Title: TCDM_05286 (Mitochondrial carrier protein), Trypanosoma cruzi

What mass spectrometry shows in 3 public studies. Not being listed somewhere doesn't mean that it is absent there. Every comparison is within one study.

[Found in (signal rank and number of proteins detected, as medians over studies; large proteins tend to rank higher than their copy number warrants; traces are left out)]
  cultured cells | no. 1000 of 3200 (3 studies, 600 to 1100)

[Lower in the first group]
  metacyclic trypomastigotes vs epimastigotes — Trypanosoma cruzi Sylvio X10 metacyclic trypomastigotes purified from culture vs Trypanosoma cruzi Sylvio X10 epimastigotes from axenic culture — 3.4× (n=4)
  amastigotes vs epimastigotes — Trypanosoma cruzi Sylvio X10 amastigotes purified from infected H9-C2 cardiomyocyte cultures vs Trypanosoma cruzi Sylvio X10 epimastigotes from axenic culture — 11× (n=4)
  cell-derived trypomastigotes vs epimastigotes — Trypanosoma cruzi Sylvio X10 cell culture-derived trypomastigotes from infected H9-C2 cardiomyocyte cultures vs Trypanosoma cruzi Sylvio X10 epimastigotes from axenic culture — 2.3× (n=4)